Canis lupus VPS37C subunit of ESCRT-I (VPS37C)

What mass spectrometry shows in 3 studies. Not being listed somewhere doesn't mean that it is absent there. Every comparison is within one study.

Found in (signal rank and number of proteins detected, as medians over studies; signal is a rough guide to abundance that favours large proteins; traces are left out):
• endothelial colony-forming cells | #4100 of 7200 (1 study)

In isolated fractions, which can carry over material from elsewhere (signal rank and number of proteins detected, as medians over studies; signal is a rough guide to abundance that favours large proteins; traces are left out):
• dog uterine stromal cells, extracellular vesicles | #460 of 2200 (1 study)

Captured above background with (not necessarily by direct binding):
• Pals1-APEX2-EGFP with H2O2 (0 min) vs no-peroxide control, in streptavidin pull-downs of APEX2 proximity-labelled proteins from MDCK-II cells: quantified only in Pals1 0 min (n=3)